Proteins in small extracellular vesicles from non-neuroendocrine Hes1-GFP+ mouse small cell lung cancer cells [1-229 of 2290]

Small cell lung cancer tumours contain neuroendocrine cells alongside non-neuroendocrine cells, which are often marked by the Notch target gene Hes1. Here, small extracellular vesicles were purified from a mouse small cell lung cancer cell population that carries a Hes1-GFP reporter and represents the non-neuroendocrine cells. The vesicle proteins were measured by TMT-labelled mass spectrometry.

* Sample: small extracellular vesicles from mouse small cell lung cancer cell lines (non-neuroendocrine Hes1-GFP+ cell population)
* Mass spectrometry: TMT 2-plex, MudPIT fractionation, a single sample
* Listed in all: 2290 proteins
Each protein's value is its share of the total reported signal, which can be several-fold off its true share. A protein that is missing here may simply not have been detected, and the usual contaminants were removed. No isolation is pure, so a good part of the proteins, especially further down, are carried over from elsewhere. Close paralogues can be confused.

| rank | symbol | name | share (%) |
| --- | --- | --- | --- |
| 1 | Tnc | Tenascin | 11 |
| 2 | Fn1 | Fibronectin | 5.7 |
| 3 | Col1a1 | Collagen alpha-1(I) chain | 5.1 |
| 4 | Col12a1 | Collagen alpha-1(XII) chain | 2.2 |
| 5 | Thbs1 | Thrombospondin-1 | 1.4 |
| 6 | Actb | Actin, cytoplasmic 1 | 1.2 |
| 7 | Hspg2 | Basement membrane-specific heparan sulfate proteoglycan core protein | 0.99 |
| 8 | Hsp90ab1 | Heat shock protein HSP 90-beta | 0.92 |
| 9 | Fbln2 | Fibulin-2 | 0.87 |
| 10 | Flnb | Filamin-B | 0.81 |
| 11 | Flna | Filamin-A | 0.8 |
| 12 | Vcl | Vinculin | 0.79 |
| 13 | Pkm | Pyruvate kinase PKM | 0.79 |
| 14 | Msn | Moesin | 0.77 |
| 15 | Hspa8 | Heat shock cognate 71 kDa protein | 0.77 |
| 16 | Clu | Clusterin | 0.72 |
| 17 | Plec | Plectin | 0.67 |
| 18 | Col6a1 | Collagen alpha-1(VI) chain | 0.58 |
| 19 | Myh9 | Myosin-9 | 0.58 |
| 20 | Col5a1 | Collagen alpha-1(V) chain | 0.57 |
| 21 | Vcp | Transitional endoplasmic reticulum ATPase | 0.56 |
| 22 | Fasn | Fatty acid synthase | 0.55 |
| 23 | Htra1 | Serine protease HTRA1 | 0.53 |
| 24 | Pxdn | Peroxidasin homolog | 0.47 |
| 25 | Eef2 | Elongation factor 2 | 0.45 |
| 26 | Pdcd6ip | Programmed cell death 6-interacting protein | 0.45 |
| 27 | Dync1h1 | Cytoplasmic dynein 1 heavy chain 1 | 0.45 |
| 28 | Tln1 | Talin-1 | 0.44 |
| 29 | Col7a1 | Collagen alpha-1(VII) chain | 0.44 |
| 30 | Actn1 | Alpha-actinin-1 | 0.42 |
| 31 | Lamc1 | Laminin subunit gamma-1 | 0.42 |
| 32 | Lamb1 | Laminin subunit beta-1 | 0.42 |
| 33 | Vim | Vimentin | 0.42 |
| 34 | Fbn1 | Fibrillin-1 | 0.41 |
| 35 | Ptgfrn | Prostaglandin F2 receptor negative regulator | 0.39 |
| 36 | Eno1 | Alpha-enolase | 0.38 |
| 37 | Acly | ATP-citrate synthase | 0.37 |
| 38 | Rps27a | Ubiquitin-ribosomal protein eS31 fusion protein | 0.37 |
| 39 | Ldha | L-lactate dehydrogenase A chain | 0.34 |
| 40 | Aldoa | Fructose-bisphosphate aldolase A | 0.33 |
| 41 | Bmp1 | Bone morphogenetic protein 1 | 0.33 |
| 42 | H2bc14 | Histone H2B type 1-M | 0.32 |
| 43 | Psap | Prosaposin | 0.32 |
| 44 | S100a6 | Protein S100-A6 | 0.31 |
| 45 | Mfge8 | Lactadherin | 0.31 |
| 46 | Cct3 | T-complex protein 1 subunit gamma | 0.29 |
| 47 | Cct8 | T-complex protein 1 subunit theta | 0.28 |
| 48 | Psma7 | Proteasome subunit alpha type-7 | 0.28 |
| 49 | Lap3 | Cytosol aminopeptidase | 0.27 |
| 50 | Cct5 | T-complex protein 1 subunit epsilon | 0.25 |
| 51 | P4hb | Protein disulfide-isomerase | 0.25 |
| 52 | Ncl | Nucleolin | 0.25 |
| 53 | Ywhae | 14-3-3 protein epsilon | 0.25 |
| 54 | Tkt | Transketolase | 0.25 |
| 55 | Actn4 | Alpha-actinin-4 | 0.24 |
| 56 | Hsp90b1 | Endoplasmin | 0.23 |
| 57 | Cad | Multifunctional protein CAD | 0.23 |
| 58 | Ltbp1 | Latent-transforming growth factor beta-binding protein 1 | 0.22 |
| 59 | Psmb5 | Proteasome subunit beta type-5 | 0.22 |
| 60 | Cct4 | T-complex protein 1 subunit delta | 0.22 |
| 61 | Psma6 | Proteasome subunit alpha type-6 | 0.22 |
| 62 | H3-5 | Histone H3.3C | 0.21 |
| 63 | Cct2 | T-complex protein 1 subunit beta | 0.21 |
| 64 | Eif3a | Eukaryotic translation initiation factor 3 subunit A | 0.21 |
| 65 | Calm2 | Calmodulin-2 | 0.21 |
| 66 | Psmb7 | Proteasome subunit beta type-7 | 0.21 |
| 67 | Aebp1 | Adipocyte enhancer-binding protein 1 | 0.21 |
| 68 | Sptan1 | Spectrin alpha chain, non-erythrocytic 1 | 0.21 |
| 69 | Thbs2 | Thrombospondin-2 | 0.21 |
| 70 | Clstn1 | Calsyntenin-1 | 0.2 |
| 71 | Pabpc1 | Polyadenylate-binding protein 1 | 0.2 |
| 72 | Col6a2 | Collagen alpha-2(VI) chain | 0.2 |
| 73 | Il1rl1 | Interleukin-1 receptor-like 1 | 0.19 |
| 74 | Prdx4 | Peroxiredoxin-4 | 0.19 |
| 75 | Pcolce | Procollagen C-endopeptidase enhancer 1 | 0.19 |
| 76 | Ywhag | 14-3-3 protein gamma | 0.18 |
| 77 | C3 | Complement C3 | 0.18 |
| 78 | Cltc | Clathrin heavy chain 1 | 0.18 |
| 79 | Lama5 | Laminin subunit alpha-5 | 0.18 |
| 80 | H4c1 | Histone H4 | 0.18 |
| 81 | Tcp1 | T-complex protein 1 subunit alpha | 0.18 |
| 82 | Cct7 | T-complex protein 1 subunit eta | 0.18 |
| 83 | Nme2 | Nucleoside diphosphate kinase B | 0.18 |
| 84 | Aars1 | Alanine--tRNA ligase, cytoplasmic | 0.17 |
| 85 | Sptbn1 | Spectrin beta chain, non-erythrocytic 1 | 0.17 |
| 86 | Eef1g | Elongation factor 1-gamma | 0.17 |
| 87 | Cpe | Carboxypeptidase E | 0.17 |
| 88 | Tpm1 | Tropomyosin alpha-1 chain | 0.17 |
| 89 | Tuba1b | Tubulin alpha-1B chain | 0.17 |
| 90 | Hspa4 | Heat shock 70 kDa protein 4 | 0.16 |
| 91 | Anxa2 | Annexin A2 | 0.16 |
| 92 | Ubr4 | E3 ubiquitin-protein ligase UBR4 | 0.16 |
| 93 | Pgk1 | Phosphoglycerate kinase 1 | 0.16 |
| 94 | Lmna | Prelamin-A/C | 0.15 |
| 95 | Col3a1 | Collagen alpha-1(III) chain | 0.15 |
| 96 | Mcm6 | DNA replication licensing factor MCM6 | 0.15 |
| 97 | H2bc26 | Histone H2B type 3-B | 0.15 |
| 98 | Serpine1 | Plasminogen activator inhibitor 1 | 0.15 |
| 99 | Psat1 | Phosphoserine aminotransferase | 0.15 |
| 100 | Copa | Coatomer subunit alpha | 0.15 |
| 101 | Gpi | Glucose-6-phosphate isomerase | 0.15 |
| 102 | Psma3 | Proteasome subunit alpha type-3 | 0.15 |
| 103 | Nme1 | Nucleoside diphosphate kinase A | 0.15 |
| 104 | Psmd3 | 26S proteasome non-ATPase regulatory subunit 3 | 0.15 |
| 105 | Me1 | NADP-dependent malic enzyme | 0.14 |
| 106 | Ahcy | Adenosylhomocysteinase | 0.14 |
| 107 | Dctn1 | Dynactin subunit 1 | 0.14 |
| 108 | Ide | Insulin-degrading enzyme | 0.14 |
| 109 | Kpnb1 | Importin subunit beta-1 | 0.14 |
| 110 | Eif4a1 | Eukaryotic initiation factor 4A-I | 0.14 |
| 111 | Eprs1 | Bifunctional glutamate/proline--tRNA ligase | 0.14 |
| 112 | Cand1 | Cullin-associated NEDD8-dissociated protein 1 | 0.14 |
| 113 | App | Amyloid-beta precursor protein | 0.14 |
| 114 | Tars1 | Threonine--tRNA ligase 1, cytoplasmic | 0.14 |
| 115 | Psmd6 | 26S proteasome non-ATPase regulatory subunit 6 | 0.14 |
| 116 | Col18a1 | Collagen alpha-1(XVIII) chain | 0.13 |
| 117 | Anxa5 | Annexin A5 | 0.13 |
| 118 | Hsp90aa1 | Heat shock protein HSP 90-alpha | 0.13 |
| 119 | Actr3 | Actin-related protein 3 | 0.13 |
| 120 | Qsox1 | Sulfhydryl oxidase 1 | 0.13 |
| 121 | Psma4 | Proteasome subunit alpha type-4 | 0.13 |
| 122 | Rack1 | Small ribosomal subunit protein RACK1 | 0.13 |
| 123 | Impdh2 | Inosine-5'-monophosphate dehydrogenase 2 | 0.13 |
| 124 | Slc3a2 | Amino acid transporter heavy chain SLC3A2 | 0.13 |
| 125 | Uba1 | Ubiquitin-like modifier-activating enzyme 1 | 0.13 |
| 126 | Rps3 | Small ribosomal subunit protein uS3 | 0.13 |
| 127 | Vars1 | Valine--tRNA ligase | 0.13 |
| 128 | Lrp1 | Prolow-density lipoprotein receptor-related protein 1 | 0.12 |
| 129 | Smc2 | Structural maintenance of chromosomes protein 2 | 0.12 |
| 130 | Iqgap1 | Ras GTPase-activating-like protein IQGAP1 | 0.12 |
| 131 | Tgfbi | Transforming growth factor-beta-induced protein ig-h3 | 0.12 |
| 132 | Nucb1 | Nucleobindin-1 | 0.12 |
| 133 | Wdr1 | WD repeat-containing protein 1 | 0.12 |
| 134 | Eif3c | Eukaryotic translation initiation factor 3 subunit C | 0.11 |
| 135 | Psmb1 | Proteasome subunit beta type-1 | 0.11 |
| 136 | Pdia3 | Protein disulfide-isomerase A3 | 0.11 |
| 137 | Matn2 | Matrilin-2 | 0.11 |
| 138 | Sf3b3 | Splicing factor 3B subunit 3 | 0.11 |
| 139 | Iars1 | Isoleucine--tRNA ligase, cytoplasmic | 0.11 |
| 140 | Sars1 | Serine--tRNA ligase, cytoplasmic | 0.11 |
| 141 | Kars1 | Lysine--tRNA ligase | 0.11 |
| 142 | Rpl5 | Large ribosomal subunit protein uL18 | 0.11 |
| 143 | Eif3l | Eukaryotic translation initiation factor 3 subunit L | 0.11 |
| 144 | Snrnp200 | U5 small nuclear ribonucleoprotein 200 kDa helicase | 0.11 |
| 145 | Cap1 | Adenylyl cyclase-associated protein 1 | 0.11 |
| 146 | Pgd | 6-phosphogluconate dehydrogenase, decarboxylating | 0.11 |
| 147 | Kif5b | Kinesin-1 heavy chain | 0.11 |
| 148 | Ywhaz | 14-3-3 protein zeta/delta | 0.11 |
| 149 | Septin7 | Septin-7 | 0.11 |
| 150 | Ddb1 | DNA damage-binding protein 1 | 0.11 |
| 151 | Shmt2 | Serine hydroxymethyltransferase, mitochondrial | 0.11 |
| 152 | Dpysl2 | Dihydropyrimidinase-related protein 2 | 0.1 |
| 153 | Fstl1 | Follistatin-related protein 1 | 0.1 |
| 154 | Mcm2 | DNA replication licensing factor MCM2 | 0.1 |
| 155 | Ruvbl2 | RuvB-like 2 | 0.1 |
| 156 | Glud1 | Glutamate dehydrogenase 1, mitochondrial | 0.1 |
| 157 | Sparc | SPARC | 0.1 |
| 158 | Cfl1 | Cofilin-1 | 0.1 |
| 159 | Smc1a | Structural maintenance of chromosomes protein 1A | 0.1 |
| 160 | Psma5 | Proteasome subunit alpha type-5 | 0.1 |
| 161 | Itgb1 | Integrin beta-1 | 0.1 |
| 162 | Smc3 | Structural maintenance of chromosomes protein 3 | 0.1 |
| 163 | Loxl2 | Lysyl oxidase homolog 2 | 0.1 |
| 164 | Snd1 | Staphylococcal nuclease domain-containing protein 1 | 0.1 |
| 165 | Cse1l | Exportin-2 | 0.1 |
| 166 | Npm1 | Nucleophosmin | 0.1 |
| 167 | Copb1 | Coatomer subunit beta | 0.1 |
| 168 | Sf3b1 | Splicing factor 3B subunit 1 | 0.1 |
| 169 | Gpc1 | Glypican-1 | 0.1 |
| 170 | Anxa6 | Annexin A6 | 0.1 |
| 171 | Pla2g7 | Platelet-activating factor acetylhydrolase | 0.1 |
| 172 | Flnc | Filamin-C | 0.099 |
| 173 | Hmgcs1 | Hydroxymethylglutaryl-CoA synthase, cytoplasmic | 0.098 |
| 174 | Rps18 | Small ribosomal subunit protein uS13 | 0.098 |
| 175 | Supt16h | FACT complex subunit SPT16 | 0.097 |
| 176 | Arpc2 | Actin-related protein 2/3 complex subunit 2 | 0.097 |
| 177 | Igsf8 | Immunoglobulin superfamily member 8 | 0.096 |
| 178 | Col1a2 | Collagen alpha-2(I) chain | 0.096 |
| 179 | Ddx5 | Probable ATP-dependent RNA helicase DDX5 | 0.096 |
| 180 | Psma1 | Proteasome subunit alpha type-1 | 0.095 |
| 181 | Rars1 | Arginine--tRNA ligase, cytoplasmic | 0.095 |
| 182 | Ppp2r1a | Serine/threonine-protein phosphatase 2A 65 kDa regulatory subunit A alpha isoform | 0.094 |
| 183 | Tfrc | Transferrin receptor protein 1 | 0.094 |
| 184 | H2ac8 | Histone H2A type 1-E | 0.093 |
| 185 | Eef1a1 | Elongation factor 1-alpha 1 | 0.093 |
| 186 | Ganab | Neutral alpha-glucosidase AB | 0.093 |
| 187 | Rpsa | Small ribosomal subunit protein uS2 | 0.093 |
| 188 | Cct6a | T-complex protein 1 subunit zeta | 0.093 |
| 189 | Agrn | Agrin | 0.092 |
| 190 | Rps11 | Small ribosomal subunit protein uS17 | 0.092 |
| 191 | Prpf8 | Pre-mRNA-processing-splicing factor 8 | 0.089 |
| 192 | Psmd11 | 26S proteasome non-ATPase regulatory subunit 11 | 0.089 |
| 193 | Polr2a | DNA-directed RNA polymerase II subunit RPB1 | 0.089 |
| 194 | Copb2 | Coatomer subunit beta' | 0.088 |
| 195 | Prmt1 | Protein arginine N-methyltransferase 1 | 0.088 |
| 196 | Dip2b | Disco-interacting protein 2 homolog B | 0.087 |
| 197 | Dnpep | Aspartyl aminopeptidase | 0.087 |
| 198 | Fdps | Farnesyl pyrophosphate synthase | 0.086 |
| 199 | Psmd13 | 26S proteasome non-ATPase regulatory subunit 13 | 0.086 |
| 200 | Gsn | Gelsolin | 0.085 |
| 201 | Eef1d | Elongation factor 1-delta | 0.084 |
| 202 | Ipo5 | Importin-5 | 0.084 |
| 203 | Rpl8 | Large ribosomal subunit protein uL2 | 0.084 |
| 204 | Ppia | Peptidyl-prolyl cis-trans isomerase A | 0.084 |
| 205 | Naa15 | N-alpha-acetyltransferase 15, NatA auxiliary subunit | 0.083 |
| 206 | Mcm3 | DNA replication licensing factor MCM3 | 0.083 |
| 207 | Cars1 | Cysteine--tRNA ligase, cytoplasmic | 0.082 |
| 208 | Idh1 | Isocitrate dehydrogenase [NADP] cytoplasmic | 0.082 |
| 209 | Prkcsh | Glucosidase 2 subunit beta | 0.081 |
| 210 | Dis3 | Exosome complex exonuclease RRP44 | 0.081 |
| 211 | Set | Protein SET | 0.08 |
| 212 | Ltbp3 | Latent-transforming growth factor beta-binding protein 3 | 0.08 |
| 213 | Mmp2 | 72 kDa type IV collagenase | 0.079 |
| 214 | Atp1a1 | Sodium/potassium-transporting ATPase subunit alpha-1 | 0.079 |
| 215 | Lars1 | Leucine--tRNA ligase, cytoplasmic | 0.079 |
| 216 | Arpc1b | Actin-related protein 2/3 complex subunit 1B | 0.079 |
| 217 | Hars1 | Histidine--tRNA ligase, cytoplasmic | 0.079 |
| 218 | Clstn2 | Calsyntenin-2 | 0.079 |
| 219 | Stip1 | Stress-induced-phosphoprotein 1 | 0.078 |
| 220 | Gars1 | Glycine--tRNA ligase | 0.078 |
| 221 | Hspa5 | Endoplasmic reticulum chaperone BiP | 0.077 |
| 222 | Paics | Bifunctional phosphoribosylaminoimidazole carboxylase/phosphoribosylaminoimidazole succinocarboxamide synthetase | 0.077 |
| 223 | Ext2 | Exostosin-2 | 0.077 |
| 224 | Mcm7 | DNA replication licensing factor MCM7 | 0.076 |
| 225 | Cops3 | COP9 signalosome complex subunit 3 | 0.076 |
| 226 | Psmd2 | 26S proteasome non-ATPase regulatory subunit 2 | 0.075 |
| 227 | Dars1 | Aspartate--tRNA ligase, cytoplasmic | 0.075 |
| 228 | Psmc5 | 26S proteasome regulatory subunit 8 | 0.074 |
| 229 | Hyou1 | Hypoxia up-regulated protein 1 | 0.074 |

Extracellular matrix proteins lead the list: tenascin, fibronectin, several collagens (types I, V, VI, VII and XII), thrombospondin-1, perlecan, fibulin-2 and laminins, which fits the mesenchymal-like character of non-neuroendocrine cells. Vesicle markers such as ALIX (Pdcd6ip), Ptgfrn and lactadherin (Mfge8) are also present. Small-vesicle preparations from culture medium often carry secreted matrix proteins with them, so not all of these need be vesicle cargo.